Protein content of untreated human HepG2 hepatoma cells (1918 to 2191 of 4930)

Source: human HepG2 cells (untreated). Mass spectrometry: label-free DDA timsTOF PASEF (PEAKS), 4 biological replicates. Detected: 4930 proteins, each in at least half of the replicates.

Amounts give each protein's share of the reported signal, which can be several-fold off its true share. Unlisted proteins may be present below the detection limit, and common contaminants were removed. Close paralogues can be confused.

gene	share (ppm)
DNAJC9	98
DNAAF5	98
TMEM214	98
ATP6V1H	98
STRN3	98
CRKL	98
MRPL50	98
DDX51	98
ACOT9	98
DSTN	97
RAP1GDS1	97
EXOSC10	97
GK	97
POLR2B	97
ACTL6A	97
DPM1	97
HIBCH	97
OXSR1	97
TOLLIP	97
XPNPEP1	97
SMTN	97
CYFIP1	97
NDUFB6	96
DIS3	96
TP53BP1	96
STUB1	96
TAGLN2	96
CNNM3	96
MVP	96
RFC1	96
WDR12	96
LIN28B	96
ZFR	96
GTF3C2	96
LAMB2	96
CAND1	96
TEX264	95
MTCH1	95
PLK1	95
SORBS3	95
GOLGA4	95
SNX6	95
AAR2	95
NIP7	95
CCDC6	95
HSD17B11	95
BAZ1A	95
SLC39A14	95
MRPL58	95
IKBIP	95
RBM28	95
PON2	94
CUL3	94
PTPN12	94
LARP4	94
PITPNB	94
ARSL	94
VPS72	94
COX5A	94
DCUN1D1	94
MACROH2A2	94
TBL3	94
PPIL4	94
ARFGEF2	94
COPS4	94
BCS1L	94
PTOV1	93
GAPVD1	93
PRPF3	93
FTL	93
SEC23B	93
RAPGEF6	92
GCLC	92
ELAC2	92
JPT1	92
SIRT5	92
ARAP1	92
CMC1	92
EIF1AX	92
SRXN1	92
NUP50	92
ELMO2	92
WRNIP1	92
RRM2B	92
QTRT1	92
STAMBP	92
TRIM25	92
CNOT1	92
ABCC1	92
CACTIN	92
SBNO1	92
CARS2	91
ASRGL1	91
NCKAP1	91
NUBP1	91
STRN	91
HARS1	91
ALAD	91
UTP6	91
DPM3	91
GOLGA3	91
DERA	91
UTP20	91
GPC6	91
ACTR10	91
GTF2F2	91
IRF2BP1	91
FAM162A	91
NUP188	91
NUP98	91
MAN2B1	91
SF3A2	91
LTV1	90
DDAH2	90
RBX1	90
NCAPD2	90
CTNNA1	90
DNM1L	90
SLC25A5	90
FNBP1L	90
RBM22	90
RNPS1	90
CTNNBL1	90
RREB1	90
DYNC1LI2	90
OS9	90
GNA13	90
UBE2O	89
COPZ1	89
ABHD10	89
DECR1	89
TGOLN2	89
PKN2	89
PRORP	89
SOD2	89
NUDT3	89
ABCB6	89
CELF1	89
ARHGEF1	89
LYPLA2	89
SUN1	89
ZNF219	89
BID	89
CLPP	89
LRBA	89
SLC4A1AP	88
HEXIM1	88
PRKAA1	88
BRI3BP	88
GALNT2	88
AURKA	88
CDK12	88
TFAM	88
UBAP2	88
ISY1	88
RABL6	88
CCDC50	88
REEP5	88
DDX52	88
GSTM3	88
RIF1	88
RAB8A	87
CHMP2B	87
DIAPH1	87
COG4	87
PPP1CC	87
RPA3	87
PKP1	87
SFXN4	87
SCRIB	87
RCL1	87
RPRD2	87
HOOK1	87
NME4	87
TMED1	87
ERMP1	87
UBE4B	87
KIAA2013	87
AKR1A1	86
NCEH1	86
YJU2	86
PBXIP1	86
MRPL9	86
KPNA4	86
UCHL3	86
NEB	86
NCAPH	86
WDR3	86
SASH1	86
NTMT1	86
AP1S1	86
SRPRA	86
TAGLN	86
PPIG	86
MRPL1	85
MCMBP	85
SEC23IP	85
CES2	85
MRRF	85
AGPAT5	85
LDLR	85
SARS1	85
SQLE	85
ASH2L	85
ATP5MG	85
SLC39A4	85
RRP8	85
LARP7	85
CCDC88A	85
PARD3	85
ENTPD5	85
AZGP1	85
MRPS12	84
THOC7	84
LYPLA1	84
RAD50	84
ANXA7	84
THAP4	84
OSBPL11	84
HAGH	84
SEC11A	84
DHCR24	84
BOD1L1	84
PPAT	84
CTCF	84
NDUFS5	84
POLR1G	84
ZNF638	84
CAPN1	84
DAP3	84
HM13	83
LSM14B	83
SH3KBP1	83
EIF4A2	83
MBD3	83
NUP160	83
THOP1	83
STX4	83
TIA1	83
ATP2B1	83
ACSL1	83
MCCC1	83
MRPS35	83
DMTN	83
B4GALT4	83
TSPYL1	83
ADSL	83
DIDO1	82
VIRMA	82
SCAF11	82
CXXC1	82
CIRBP	82
RRAS2	82
ENO3	82
NID1	82
NIPBL	82
NCBP1	82
PAPOLA	82
POP1	82
CARS1	82
EXOSC7	82
SEC16A	82
PLOD2	82
BCAP31	82
PARN	81
DIP2B	81
HMGXB4	81
ZHX2	81
LRRFIP2	81
VSNL1	81
HEXA	81
TMX4	81
CDC42EP4	81
IVD	81